# TG O-52:2

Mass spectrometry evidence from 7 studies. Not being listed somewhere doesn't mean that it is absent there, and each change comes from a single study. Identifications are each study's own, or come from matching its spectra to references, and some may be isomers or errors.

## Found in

• blood plasma (Mus musculus)	2 studies
• blood plasma (Homo sapiens)	1 study
• HT-1080 cells (Homo sapiens)	1 study
• heart (Mus musculus)	1 study
• heart ventricle (Mus musculus)	1 study
• blood plasma (Rattus norvegicus)	1 study

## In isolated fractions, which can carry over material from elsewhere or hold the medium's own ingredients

• skeletal muscle, mitochondria (Homo sapiens)	1 study
• kidney cortex, mitochondria (Rattus norvegicus)	1 study

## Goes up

• blood plasma of rats fed a low-fat control diet; after meal vs before meal, control low-fat diet: 2.7× (n=10)
• blood plasma of 26-week-old female mice; alkylglycerol diet vs standard chow, in dilated cardiomyopathy: 14× (n=7)
• blood plasma of 26-week-old female mice; alkylglycerol diet vs standard chow, in non-transgenic mice: 14× (n=11)
• blood plasma of 26-week-old male mice; alkylglycerol diet vs standard chow, in dilated cardiomyopathy: 1.8× (n=8)
• ventricles of 26-week-old female mice; alkylglycerol diet vs standard chow, in dilated cardiomyopathy: 15× (n=7)
• ventricles of 26-week-old female mice; alkylglycerol diet vs standard chow, in non-transgenic mice: 24× (n=11)
• ventricles of 26-week-old male mice; alkylglycerol diet vs standard chow, in dilated cardiomyopathy: 5.9× (n=8)
• ventricles of 26-week-old male mice; alkylglycerol diet vs standard chow, in non-transgenic mice: 16× (n=7)

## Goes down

• blood plasma of rats fed a high-fat diet vs blood plasma of rats fed a low-fat control diet; high-fat diet vs low-fat control diet, after meal: 3× (n=10)